Mus musculus Akirin2 Akirin-2

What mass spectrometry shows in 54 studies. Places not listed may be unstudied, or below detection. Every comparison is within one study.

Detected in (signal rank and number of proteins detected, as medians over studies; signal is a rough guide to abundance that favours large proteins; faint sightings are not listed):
oocytes — #720 of 1600 (2 studies, 490 to 950)
MII oocytes — #1300 of 5200 (3 studies, 580 to 1600)
late 2-cell embryo — #1800 of 5200 (2 studies, 1600 to 1900)
immortalized macrophages — #1800 of 4900 (1 study)
oocytes and preimplantation embryos — #1400 of 2600 (1 study)
morula — #1900 of 4300 (2 studies, 1700 to 2000)
late 1-cell embryo — #2100 of 5200 (2 studies, 1800 to 2500)
embryo — #2400 of 5400 (2 studies, 840 to 3900)
E0771 cells — #2900 of 6000 (1 study)
round spermatids — #3300 of 7000 (1 study)
embryonic stem cells — #3300 of 6100 (11 studies, middle half 2800 to 4100)
head — #3700 of 5800 (1 study)
spermatocytes — #4200 of 7000 (1 study)
CD8+ T cells — #4300 of 7500 (2 studies, 3700 to 4900)
neuroblastoma tumor — #4600 of 8200 (2 studies, 3400 to 5800)
microglia — #4200 of 6700 (4 studies, 3000 to 6700)
embryonic fibroblasts — #4700 of 7700 (5 studies, 3000 to 5600)
NIH-3T3 cells — #4500 of 6800 (1 study)
somites — #4800 of 7500 (1 study)
testis — #5200 of 8400 (1 study)
Th2 cells — #4800 of 7200 (1 study)
retina — #5100 of 7700 (1 study)
posterior presomitic mesoderm — #5000 of 7400 (1 study)
anterior presomitic mesoderm — #5200 of 7500 (1 study)
T cells — #5200 of 7400 (1 study)
blood progenitor cells — #5600 of 8300 (1 study)

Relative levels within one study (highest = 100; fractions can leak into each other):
MII oocytes 100, morula 31, late 2-cell embryo 31, 8-cell embryo 30, down to blastocyst 24
microglia 100, BV-2 cells 9

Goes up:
anti-CD40 + IL-4 (40 h) vs naive, in B cells purified from lymph nodes of adult C57BL/6 mice: quantified only in CD40 + IL-4 (n=3)
anti-IgM + anti-CD40 (40 h) vs naive, in B cells purified from lymph nodes of adult C57BL/6 mice: quantified only in IgM + CD40 (n=3)
anti-IgM + anti-CD40 + IL-4 (40 h) vs naive, in B cells purified from lymph nodes of adult C57BL/6 mice: quantified only in IgM + CD40 + IL-4 (n=3)
anti-IgM + IL-4 (40 h) vs naive, in B cells purified from lymph nodes of adult C57BL/6 mice: quantified only in IgM + IL-4 (n=3)
CD3/CD28 stimulation for 48 h vs not stimulated, Foxk1 knockout, in CD8+ T cells from wild-type mice: 3.7× (n=4)
MG132 (9 h) vs untreated (9 h), in cultured early preimplantation embryos of mice: 3.4× (n=2)
2 mM glyoxal (8 h) vs untreated, in SV40-immortalized mouse embryonic fibroblasts: 1.9× (n=5)
24 h of epiblast-like cell induction vs untreated, in mouse embryonic stem cells (E14TG2a) differentiated towards epiblast-like cells: 2.6× (n=4)
48 h of epiblast-like cell induction vs untreated, in mouse embryonic stem cells (E14TG2a) differentiated towards epiblast-like cells: 2.4× (n=4)
72 h of epiblast-like cell induction vs untreated, in mouse embryonic stem cells (E14TG2a) differentiated towards epiblast-like cells: 1.8× (n=4)
serum/LIF steady state vs 2iL ground state, in mouse E14Tg2a embryonic stem cells: quantified only in SL steady state (n=3)
epiblast-like stem cells (72 h) vs 2iL ground state, in mouse E14Tg2a embryonic stem cells: quantified only in EpiLSC (n=3)
2iL to serum/LIF for 1 day vs 2iL, in mouse E14Tg2a embryonic stem cells: quantified only in SL day 1 (n=3)
2iL to serum/LIF for 3 days vs 2iL, in mouse E14Tg2a embryonic stem cells: quantified only in SL day 3 (n=3)
2iL to serum/LIF for 7 days vs 2iL, in mouse E14Tg2a embryonic stem cells: quantified only in SL day 7 (n=3)
48 h vs 0 h, in mouse embryonic stem cell-derived gastruloids: 1.9× (n=3)
72 h vs 0 h, in mouse embryonic stem cell-derived gastruloids: 1.5× (n=3)
120 h vs 0 h, in mouse embryonic stem cell-derived gastruloids: 1.6× (n=3)
IgE and IL-33 vs untreated, in cultured primary mouse mast cells: 1.6× (n=4)
Psmb7 knockout vs ROSA control knockout, untreated, in RAW264.7-Dox-Cas9 mouse macrophage cells with Cas9 induced by doxycycline: 5.8× (n=3)
Psmb7 knockout vs ROSA control knockout, both stimulated with LPS, in RAW264.7-Dox-Cas9 mouse macrophage cells with Cas9 induced by doxycycline: 3.1× (n=3)
early pachytene vs zygotene spermatocytes, in sorted male germ cells from mouse testis: 1.5× (n=3)

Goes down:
TLR9 ligand added vs none, in Rock1 knockout B cells stimulated with anti-IgM and anti-CD40, in splenic CD23+ B cells from mice, purified and stimulated in vitro: 1.3× (n=4)
cycloheximide vs none, during 4.5 h anti-CD3 restimulation, Usp30 knockout, in in vitro activated cytotoxic T lymphocytes from mouse, maintained in IL-2: 3.7× (n=4)
cycloheximide (12 h) vs untreated (12 h), in cultured early preimplantation embryos of mice: 2.1× (n=2)
untreated culture for 12 h vs 0 h, in cultured early preimplantation embryos of mice: 4.8× (n=2)
200 nM halofuginone (5 h) vs untreated, in eIF2α S/S cells, in mouse embryonic fibroblasts with wild-type eIF2α (S/S): 1.9× (n=2)
200 nM halofuginone (5 h) vs untreated, in eIF2α A/A cells, in mouse embryonic fibroblasts with non-phosphorylatable eIF2α (S51A, A/A): 2.7× (n=2)
mTOR inhibitor (48 h) vs untreated, in mouse E14 embryonic stem cells: 1.8× (n=3)
Elp3 knockout vs control, both with 50 nM rapamycin, in mouse EPP2 pancreatic cancer cells with doxycycline-induced Cas9: 1.5× (n=5)
50 nM rapamycin (40 h) vs DMSO in Ctu1 knockout cells, in mouse EPP2 pancreatic cancer cells with doxycycline-induced Cas9: 1.7× (n=5)
ethanol vs untreated, in wild-type cells, in mouse kidney medullary (KM) cells: quantified only in WT untreated (n=3)
late 1-cell embryos vs MII oocytes, in late 1-cell embryos of B6D2F1 mice vs metaphase II oocytes of B6D2F1 mice: 2.4× (n=2)
late 1-cell embryo vs MII oocyte, in mouse oocytes and preimplantation embryos: 3.6× (n=3)
high-fat diet with ethanol in drinking water vs untreated, in peptidisc membrane protein library from liver of mice: 1.6× (n=3)
round spermatids vs late diplotene spermatocytes, in sorted male germ cells from mouse testis: 2.9× (n=3)

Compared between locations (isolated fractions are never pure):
lung vs liver, in Mus musculus membranes: 3.1× lower (n=3)

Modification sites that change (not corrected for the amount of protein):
S18 phosphorylation (B1AXD8): 24 h of epiblast-like cell induction vs untreated, in mouse embryonic stem cells (E14TG2a) differentiated towards epiblast-like cells: 2.8× higher (n=4)
S18 phosphorylation (B1AXD8): 72 h of epiblast-like cell induction vs untreated, in mouse embryonic stem cells (E14TG2a) differentiated towards epiblast-like cells: 2.1× higher (n=4)
S18 phosphorylation (B1AXD8): etoposide (0.5 µM, 4 h) vs untreated, in mouse embryonic stem cells grown in SILAC medium: 1.5× higher (n=2)
S21 phosphorylation (B1AXD8): quizartinib (24 h) vs untreated, in mouse Ba/F3 cells expressing FLT3-ITD with the insertion in the juxtamembrane domain: 1.8× lower (n=4)
S39 phosphorylation (B1AXD8): etoposide (0.5 µM, 4 h) vs untreated, in mouse embryonic stem cells grown in SILAC medium: 1.7× lower (n=2)
S50 phosphorylation (B1AXD8): p38a deletion (4-hydroxytamoxifen) vs ethanol vehicle, in mouse mammary tumour cells with a conditional p38a (Mapk14) allele, SILAC-labelled cultures, phosphopeptide-enriched: 1.9× lower (n=7)
S55 phosphorylation (B1AXD8): quizartinib (24 h) vs untreated, in mouse Ba/F3 cells expressing FLT3-ITD with the insertion in the juxtamembrane domain: 4.2× lower (n=4)